# Arabidopsis thaliana FAX1 – Protein FATTY ACID EXPORT 1, chloroplastic

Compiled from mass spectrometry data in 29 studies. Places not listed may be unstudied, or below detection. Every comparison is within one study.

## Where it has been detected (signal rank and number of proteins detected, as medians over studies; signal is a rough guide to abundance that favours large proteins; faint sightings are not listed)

- leaf trichomes [rank 360 of 940 (1 study)]
- cell suspension culture [rank 1000 of 4800 (1 study)]
- cultured cells [rank 1200 of 3500 (3 studies, 580 to 3000)]
- leaf epidermis (Arabidopsis thaliana with Fusarium graminearum) [rank 1600 of 3600 (1 study)]
- shoot [rank 2200 of 6000 (3 studies, 1500 to 3500)]
- leaf [rank 1700 of 3100 (3 studies, 1000 to 1800)]
- root [rank 2900 of 6600 (5 studies, 1100 to 4800)]
- whole plant [rank 2500 of 4600 (5 studies, 1500 to 4300)]
- seedling [rank 2700 of 4600 (6 studies, 1500 to 4100)]
- leaf epidermis [rank 2400 of 3700 (1 study)]

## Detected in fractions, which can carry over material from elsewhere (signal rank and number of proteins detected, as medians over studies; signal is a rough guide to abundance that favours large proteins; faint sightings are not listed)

- chloroplasts [rank 420 of 3700 (1 study)]
- root, plasma membrane [rank 940 of 4800 (1 study)]

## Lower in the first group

- Cvi-0 vs Col-0, imbibed seeds, polysomal fraction — seeds of Arabidopsis thaliana accession Cvi-0 vs seeds of Arabidopsis thaliana accession Col-0 — 2.4-fold (n=3)
- ctu2 mutant vs wild type — shoots of 15-day-old Arabidopsis thaliana seedlings — 2-fold (n=6)
- carbon starvation vs control with carbon — Arabidopsis thaliana Col-0 plants — 4.6-fold (n=4)
- carbon starvation vs control with carbon, in atg5 knockout — Arabidopsis thaliana plants — 5.5-fold (n=4)
- carbon starvation vs control with carbon, in atg7 knockout — Arabidopsis thaliana plants — 7.9-fold (n=4)
- carbon starvation vs control with carbon, in atg8 nine-gene mutant — Arabidopsis thaliana plants — 1.6-fold (n=4)

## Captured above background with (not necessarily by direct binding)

- YFP-PAD4 pull-down vs YFP alone — GFP-trap pull-downs from rosette leaves of Arabidopsis thaliana 6 h after Pf0-1 avrRps4 infiltration — quantified only in PAD4 WT (n=4)
- SAG101-YFP pull-down vs YFP alone — GFP-trap pull-downs from rosette leaves of Arabidopsis thaliana 6 h after Pf0-1 avrRps4 infiltration — quantified only in SAG101 WT (n=4)